**Sus scrofa Junctophilin 2 (JPH2) [F1SDT0]**

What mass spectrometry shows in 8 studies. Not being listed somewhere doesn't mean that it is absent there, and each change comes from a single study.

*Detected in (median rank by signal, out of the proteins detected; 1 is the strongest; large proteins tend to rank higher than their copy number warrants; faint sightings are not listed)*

* skeletal muscle — #180 of 780 (1 study)
* fermented sausage (Sus scrofa with Lactococcus lactis) — #570 of 1900 (1 study)
* skeletal muscle — #630 of 1900 (2 studies, 400 to 860)
* heart — #900 of 1400 (1 study)
* heart left ventricle — #1700 of 3500 (1 study)
* heart — #1600 of 2400 (1 study)
* lung — #3600 of 6100 (1 study)